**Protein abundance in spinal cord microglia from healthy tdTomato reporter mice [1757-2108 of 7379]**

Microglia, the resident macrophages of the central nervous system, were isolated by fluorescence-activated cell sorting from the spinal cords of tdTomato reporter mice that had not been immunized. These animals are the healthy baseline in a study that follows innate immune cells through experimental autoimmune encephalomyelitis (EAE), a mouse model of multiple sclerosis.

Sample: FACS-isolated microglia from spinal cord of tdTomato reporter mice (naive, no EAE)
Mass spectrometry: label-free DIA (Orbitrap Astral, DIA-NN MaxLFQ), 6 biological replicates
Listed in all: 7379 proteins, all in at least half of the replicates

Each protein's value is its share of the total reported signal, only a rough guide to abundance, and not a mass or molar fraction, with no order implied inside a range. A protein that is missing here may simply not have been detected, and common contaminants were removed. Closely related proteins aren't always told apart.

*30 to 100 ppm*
symbol	description
Abcb7	Iron-sulfur clusters transporter ABCB7, mitochondrial
Abcb8	Mitochondrial potassium channel ATP-binding subunit
Abcd1	ATP-binding cassette sub-family D member 1
Abcd3	ATP-binding cassette sub-family D member 3
Abi1	Abl interactor 1
Abr	Active breakpoint cluster region-related protein
Acaa1a	3-ketoacyl-CoA thiolase A, peroxisomal
Acap2	Arf-GAP with coiled-coil, ANK repeat and PH domain-containing protein 2
Adam10	Disintegrin and metalloproteinase domain-containing protein 10
Adgre1	Adhesion G protein-coupled receptor E1
Afg3l2	Mitochondrial inner membrane m-AAA protease component AFG3L2
Ago2	Protein argonaute-2
Akr7a2	Aflatoxin B1 aldehyde reductase member 2
Aldh16a1	Aldehyde dehydrogenase family 16 member A1
Aldh4a1	Delta-1-pyrroline-5-carboxylate dehydrogenase, mitochondrial
Aldh5a1	Succinate-semialdehyde dehydrogenase, mitochondrial
Anapc7	Anaphase-promoting complex subunit 7
Anxa11	Annexin A11
Appl1	DCC-interacting protein 13-alpha
Arhgap17	Rho GTPase-activating protein 17
Arhgap30	Rho GTPase-activating protein 30
Arih1	E3 ubiquitin-protein ligase ARIH1
Armc10	Armadillo repeat-containing protein 10
Atad1	Outer mitochondrial transmembrane helix translocase
Atad3a	ATPase family AAA domain-containing protein 3A
Atg16l1	Autophagy-related protein 16-1
Atg3	Ubiquitin-like-conjugating enzyme ATG3
Atox1	Copper transport protein ATOX1
Atp6ap1	V-type proton ATPase subunit S1
Atp6ap2	Renin receptor
Atxn10	Ataxin-10
Bak1	Bcl-2 homologous antagonist/killer
Bet1	BET1 homolog
Bmp2k	BMP-2-inducible protein kinase
Bop1	Ribosome biogenesis protein BOP1
Bphl	Serine hydrolase BPHL
Brd2	Bromodomain-containing protein 2
Brd3	Bromodomain-containing protein 3
Bri3bp	BRI3-binding protein
Brk1	Protein BRICK1
Brox	BRO1 domain-containing protein BROX
C5ar1	C5a anaphylatoxin chemotactic receptor 1
Cacybp	Calcyclin-binding protein
Camk2g	Calcium/calmodulin-dependent protein kinase type II subunit gamma
Capn1	Calpain-1 catalytic subunit
Caprin1	Caprin-1
Cars1	Cysteine--tRNA ligase, cytoplasmic
Cbr4	3-oxoacyl-[acyl-carrier-protein] reductase
Ccdc6	Coiled-coil domain-containing protein 6
Cd47	Leukocyte surface antigen CD47
Cd48	CD48 antigen
Cenpa	Histone H3-like centromeric protein A
Cep135	Centrosomal protein of 135 kDa
Chd2	Chromodomain-helicase-DNA-binding protein 2
Chmp1b1	Charged multivesicular body protein 1B1
Chn2	Beta-chimaerin
Chordc1	Cysteine and histidine-rich domain-containing protein 1
Clcc1	Chloride channel CLIC-like protein 1
Clpx	ATP-dependent clpX-like chaperone, mitochondrial
Cog1	Conserved oligomeric Golgi complex subunit 1
Cog3	Conserved oligomeric Golgi complex subunit 3
Cog6	Conserved oligomeric Golgi complex subunit 6
Col18a1	Collagen alpha-1(XVIII) chain
Colgalt1	Procollagen galactosyltransferase 1
Cops6	COP9 signalosome complex subunit 6
Cryzl1	Quinone oxidoreductase-like protein 1
Csnk1d	Casein kinase I isoform delta
Csnk2a2	Casein kinase II subunit alpha'
Ctcf	Transcriptional repressor CTCF
Ctnnd1	Catenin delta-1
Ctr9	RNA polymerase-associated protein CTR9 homolog
Cwc22	Pre-mRNA-splicing factor CWC22 homolog
Dbt	Lipoamide acyltransferase component of branched-chain alpha-keto acid dehydrogenase complex, mitochondrial
Dcaf7	DDB1- and CUL4-associated factor 7
Dcakd	Dephospho-CoA kinase domain-containing protein
Ddi2	Protein DDI1 homolog 2
Dhdh	Trans-1,2-dihydrobenzene-1,2-diol dehydrogenase
Diaph2	Protein diaphanous homolog 2
Dnajc3	DnaJ homolog subfamily C member 3
Dnajc8	DnaJ homolog subfamily C member 8
Dnttip2	Deoxynucleotidyltransferase terminal-interacting protein 2
Dock10	Dedicator of cytokinesis protein 10
Dpp9	Dipeptidyl peptidase 9
Drap1	Dr1-associated corepressor
Dst	Dystonin
Dynll2	Dynein light chain 2, cytoplasmic
Dynlt1	Dynein light chain Tctex-type 1
Eci1	Enoyl-CoA delta isomerase 1, mitochondrial
Edf1	Endothelial differentiation-related factor 1
Ehbp1l1	EH domain-binding protein 1-like protein 1
Eif3k	Eukaryotic translation initiation factor 3 subunit K
Eif3m	Eukaryotic translation initiation factor 3 subunit M
Eif4h	Eukaryotic translation initiation factor 4H
Eif5	Eukaryotic translation initiation factor 5
Elob	Elongin-B
Emc4	ER membrane protein complex subunit 4
Ermp1	Endoplasmic reticulum metallopeptidase 1
Exosc2	Exosome complex component RRP4
Exosc8	Exosome complex component RRP43
Faf1	FAS-associated factor 1
Faim	Fas apoptotic inhibitory molecule 1
FAM120A	Constitutive coactivator of PPAR-gamma-like protein 1
Fam76b	Protein FAM76B
Fam98b	Protein FAM98B
Fen1	Flap endonuclease 1
Fes	Tyrosine-protein kinase Fes/Fps
Flna	Filamin-A
Fnbp1	Formin-binding protein 1
Fnta	Protein farnesyltransferase/geranylgeranyltransferase type-1 subunit alpha
Fubp1	Far upstream element-binding protein 1
Fuca1	Tissue alpha-L-fucosidase
G3bp2	Ras GTPase-activating protein-binding protein 2
Gak	Cyclin-G-associated kinase
Galnt1	Polypeptide N-acetylgalactosaminyltransferase 1
Gbe1	1,4-alpha-glucan-branching enzyme
Gclc	Glutamate--cysteine ligase catalytic subunit
Gga3	ADP-ribosylation factor-binding protein GGA3
Ghdc	GH3 domain-containing protein
Gna15	Guanine nucleotide-binding protein subunit alpha-15
Gne	Bifunctional UDP-N-acetylglucosamine 2-epimerase/N-acetylmannosamine kinase
Golm1	Golgi membrane protein 1
Grb2	Growth factor receptor-bound protein 2
Gsr	Glutathione reductase, mitochondrial
Gtpbp1	GTP-binding protein 1
Gtpbp4	GTP-binding protein 4
Gvin1	Interferon-induced very large GTPase 1
H6pd	GDH/6PGL endoplasmic bifunctional protein
Hacd2	Very-long-chain (3R)-3-hydroxyacyl-CoA dehydratase 2
Hccs	Holocytochrome c-type synthase
Hdhd2	Haloacid dehalogenase-like hydrolase domain-containing protein 2
Hibch	3-hydroxyisobutyryl-CoA hydrolase, mitochondrial
Htatsf1	17S U2 SnRNP complex component HTATSF1
Iars2	Isoleucine--tRNA ligase, mitochondrial
Icam1	Intercellular adhesion molecule 1
Ilk	Scaffold protein ILK
Ipo7	Importin-7
Iqgap1	Ras GTPase-activating-like protein IQGAP1
Itgb3	Integrin beta-3
Iws1	Protein IWS1 homolog
Jagn1	Protein jagunal homolog 1
Kdm3b	Lysine-specific demethylase 3B
Lamtor2	Ragulator complex protein LAMTOR2
Lars1	Leucine--tRNA ligase, cytoplasmic
Lcp2	Lymphocyte cytosolic protein 2
Lemd2	LEM domain-containing protein 2
Leo1	RNA polymerase-associated protein LEO1
Lgals1	Galectin-1
Lgals3bp	Galectin-3-binding protein
Lima1	LIM domain and actin-binding protein 1
Lipa	Lysosomal acid lipase/cholesteryl ester hydrolase
Lnpep	Leucyl-cystinyl aminopeptidase
Lsm2	U6 snRNA-associated Sm-like protein LSm2
Lsm6	U6 snRNA-associated Sm-like protein LSm6
Lxn	Latexin
Man1a2	Mannosyl-oligosaccharide 1,2-alpha-mannosidase IB
Man2a1	Alpha-mannosidase 2
Manf	Mesencephalic astrocyte-derived neurotrophic factor
Mapkapk2	MAP kinase-activated protein kinase 2
Mapkapk5	MAP kinase-activated protein kinase 5
Mars1	Methionine--tRNA ligase, cytoplasmic
Mat2b	Methionine adenosyltransferase 2 subunit beta
Mbnl1	Muscleblind-like protein 1
Mccc2	Methylcrotonoyl-CoA carboxylase beta chain, mitochondrial
Mcm3ap	Germinal-center associated nuclear protein
Mcur1	Mitochondrial calcium uniporter regulator 1
Memo1	Protein MEMO1
Mlf2	Myeloid leukemia factor 2
Mpdu1	Mannose-P-dolichol utilization defect 1 protein
Mri1	Methylthioribose-1-phosphate isomerase
Msh2	DNA mismatch repair protein Msh2
Mtf2	Metal-response element-binding transcription factor 2
Mthfd1l	Monofunctional C1-tetrahydrofolate synthase, mitochondrial
Mtr	Methionine synthase
Myo1b	Unconventional myosin-Ib
Myo1g	Unconventional myosin-Ig
Naaa	N-acylethanolamine-hydrolyzing acid amidase
Nagk	N-acetyl-D-glucosamine kinase
Nat10	RNA cytidine acetyltransferase
Ncoa5	Nuclear receptor coactivator 5
Ndufb10	NADH dehydrogenase [ubiquinone] 1 beta subcomplex subunit 10
Ndufb5	NADH dehydrogenase [ubiquinone] 1 beta subcomplex subunit 5, mitochondrial
Nelfb	Negative elongation factor B
Niban2	Protein Niban 2
Nit2	Omega-amidase NIT2
Nol6	Nucleolar protein 6
Nr3c1	Glucocorticoid receptor
Nras	GTPase NRas
Nudc	Nuclear migration protein nudC
Nudt2	Bis(5'-nucleosyl)-tetraphosphatase [asymmetrical]
Nudt21	Cleavage and polyadenylation specificity factor subunit 5
Nudt3	Diphosphoinositol polyphosphate phosphohydrolase 1
Nup133	Nuclear pore complex protein Nup133
Nup160	Nuclear pore complex protein Nup160
Nup188	Nucleoporin NUP188
Ogt	UDP-N-acetylglucosamine--peptide N-acetylglucosaminyltransferase 110 kDa subunit
Ola1	Obg-like ATPase 1
Oplah	5-oxoprolinase
Osbp	Oxysterol-binding protein 1
Osbpl9	Oxysterol-binding protein-related protein 9
Oxsm	3-oxoacyl-[acyl-carrier-protein] synthase, mitochondrial
Oxsr1	Serine/threonine-protein kinase OSR1
Paf1	RNA polymerase II-associated factor 1 homolog
Papola	Poly(A) polymerase alpha
Parp3	Protein mono-ADP-ribosyltransferase PARP3
Pc	Pyruvate carboxylase, mitochondrial
Pck2	Phosphoenolpyruvate carboxykinase [GTP], mitochondrial
Pcnp	PEST proteolytic signal-containing nuclear protein
Pcyox1l	Prenylcysteine oxidase 1-like
Pdcd10	Programmed cell death protein 10
Pde3b	cGMP-inhibited 3',5'-cyclic phosphodiesterase 3B
Pgls	6-phosphogluconolactonase
Pigk	GPI-anchor transamidase
Pigs	GPI-anchor transamidase component PIGS
Pigt	GPI-anchor transamidase component PIGT
Pik3cd	Phosphatidylinositol 4,5-bisphosphate 3-kinase catalytic subunit delta isoform
Pitpnb	Phosphatidylinositol transfer protein beta isoform
Pitrm1	Presequence protease, mitochondrial
Plaa	Phospholipase A-2-activating protein
Plekhf2	Pleckstrin homology domain-containing family F member 2
Plod3	Multifunctional procollagen lysine hydroxylase and glycosyltransferase LH3
Pmpca	Mitochondrial-processing peptidase subunit alpha
Poldip3	Polymerase delta-interacting protein 3
Polr2g	DNA-directed RNA polymerase II subunit RPB7
Ppm1a	Protein phosphatase 1A
Ppm1h	Protein phosphatase 1H
Ppp1r21	Protein phosphatase 1 regulatory subunit 21
Ppp3cb	Serine/threonine-protein phosphatase 2B catalytic subunit beta isoform
Ppp6c	Serine/threonine-protein phosphatase 6 catalytic subunit
Ppp6r1	Serine/threonine-protein phosphatase 6 regulatory subunit 1
Ppwd1	Peptidylprolyl isomerase domain and WD repeat-containing protein 1
Prcp	Lysosomal Pro-X carboxypeptidase
Prdx6	Peroxiredoxin-6
Prkaa1	5'-AMP-activated protein kinase catalytic subunit alpha-1
Prkag2	5'-AMP-activated protein kinase subunit gamma-2
Prxl2a	Peroxiredoxin-like 2A
Psip1	PC4 and SFRS1-interacting protein
Psmd4	26S proteasome non-ATPase regulatory subunit 4
Pspc1	Paraspeckle component 1
Ptgr2	Prostaglandin reductase 2
Ptrh2	Peptidyl-tRNA hydrolase 2, mitochondrial
Puf60	Poly(U)-binding-splicing factor PUF60
Pum1	Pumilio homolog 1
Pygl	Glycogen phosphorylase, liver form
Rab3il1	Guanine nucleotide exchange factor for Rab-3A
Rabep2	Rab GTPase-binding effector protein 2
Ranbp1	Ran-specific GTPase-activating protein
Raver1	Ribonucleoprotein PTB-binding 1
Rdx	Radixin
Rela	Transcription factor p65
Rfx1	MHC class II regulatory factor RFX1
Rnaset2a/Rnaset2b	Ribonuclease T2-A
Rnf213	E3 ubiquitin-protein ligase RNF213
Rock1	Rho-associated protein kinase 1
Rpa1	Replication protein A 70 kDa DNA-binding subunit
Rpl35	Large ribosomal subunit protein uL29
Rpl39	Large ribosomal subunit protein eL39
Rpp14	Ribonuclease P protein subunit p14
Rpp30	Ribonuclease P protein subunit p30
Rprd1b	Regulation of nuclear pre-mRNA domain-containing protein 1B
Rsrc2	Arginine/serine-rich coiled-coil protein 2
Rufy1	RUN and FYVE domain-containing protein 1
Sap18	Histone deacetylase complex subunit SAP18
Sart1	U4/U6.U5 tri-snRNP-associated protein 1
Scamp5	Secretory carrier-associated membrane protein 5
Sco2	Protein SCO2 homolog, mitochondrial
Sec11c	Signal peptidase complex catalytic subunit SEC11C
Serbp1	SERPINE1 mRNA-binding protein 1
Serpine2	Glia-derived nexin
Setd2	Histone-lysine N-methyltransferase SETD2
Sf3b6	Splicing factor 3B subunit 6
Slc12a2	Solute carrier family 12 member 2
Slc25a20	Mitochondrial carnitine/acylcarnitine carrier protein
Slc25a22	Mitochondrial glutamate carrier 1
Slc25a51	Mitochondrial nicotinamide adenine dinucleotide transporter SLC25A51
Slc39a7	Zinc transporter SLC39A7
Slc44a2	Choline transporter-like protein 2
Slc9a1	Sodium/hydrogen exchanger 1
Slk	STE20-like serine/threonine-protein kinase
Smad3	Mothers against decapentaplegic homolog 3
Smap	Small acidic protein
Smpd1	Sphingomyelin phosphodiesterase
Smyd5	Protein-lysine N-trimethyltransferase SMYD5
Snrnp27	U4/U6.U5 small nuclear ribonucleoprotein 27 kDa protein
Snrpa1	U2 small nuclear ribonucleoprotein A'
Snw1	SNW domain-containing protein 1
Snx12	Sorting nexin-12
Snx6	Sorting nexin-6
Snx8	Sorting nexin-8
Soat1	Sterol O-acyltransferase 1
Sparc	SPARC
Specc1	Cytospin-B
Src	Proto-oncogene tyrosine-protein kinase Src
Ssbp1	Single-stranded DNA-binding protein, mitochondrial
Stat6	Signal transducer and transcription activator 6
Stk24	Serine/threonine-protein kinase 24
Stk4	Serine/threonine-protein kinase 4
Stom	Stomatin
Sts	Steryl-sulfatase
Stx5	Syntaxin-5
Stx8	Syntaxin-8
Stxbp1	Syntaxin-binding protein 1
Stxbp2	Syntaxin-binding protein 2
Syp	Synaptophysin
Tanc2	Protein TANC2
Tbl2	Transducin beta-like protein 2
Thoc5	THO complex subunit 5 homolog
Tial1	Nucleolysin TIAR
Tifa	TRAF-interacting protein with FHA domain-containing protein A
Timm50	Mitochondrial import inner membrane translocase subunit TIM50
Tlk2	Serine/threonine-protein kinase tousled-like 2
Tlr13	Toll-like receptor 13
Tlr9	Toll-like receptor 9
Tmco1	Calcium load-activated calcium channel
Tmed3	Transmembrane emp24 domain-containing protein 3
Tmem230	Transmembrane protein 230
Tmem63a	Mechanosensitive cation channel TMEM63A
Tmsb10	Thymosin beta-10
Tnr	Tenascin-R
Tns3	Tensin-3
Tor1b	Torsin-1B
Tp53rkb	EKC/KEOPS complex subunit Tp53rkb
Tpp2	Tripeptidyl-peptidase 2
Trappc4	Trafficking protein particle complex subunit 4
Trappc5	Trafficking protein particle complex subunit 5
Trim25	E3 ubiquitin/ISG15 ligase TRIM25
Trpv2	Transient receptor potential cation channel subfamily V member 2
Tsnax	Translin-associated protein X
Tspyl1	Testis-specific Y-encoded-like protein 1
Tst	Thiosulfate sulfurtransferase
Txnrd1	Thioredoxin reductase 1, cytoplasmic
Uba5	Ubiquitin-like modifier-activating enzyme 5
Ube2m	NEDD8-conjugating enzyme Ubc12
Ufl1	E3 UFM1-protein ligase 1
Ufm1	Ubiquitin-fold modifier 1
Usp24	Ubiquitin carboxyl-terminal hydrolase 24
Vac14	Protein VAC14 homolog
Vamp7	Vesicle-associated membrane protein 7
Vps36	Vacuolar protein-sorting-associated protein 36
Vps45	Vacuolar protein sorting-associated protein 45
Vps4b	Vacuolar protein sorting-associated protein 4B
Vsir	V-type immunoglobulin domain-containing suppressor of T-cell activation
Wdr18	WD repeat-containing protein 18
Wdr33	pre-mRNA 3' end processing protein WDR33
Wdr37	WD repeat-containing protein 37
Wdr43	WD repeat-containing protein 43
Wdr5	WD repeat-containing protein 5
Wdr6	tRNA (34-2'-O)-methyltransferase regulator WDR6
Wdr74	WD repeat-containing protein 74
Xab2	Pre-mRNA-splicing factor SYF1
Yy1	Transcriptional repressor protein YY1
Zbtb14	Zinc finger and BTB domain-containing protein 14
Zc3h13	Zinc finger CCCH domain-containing protein 13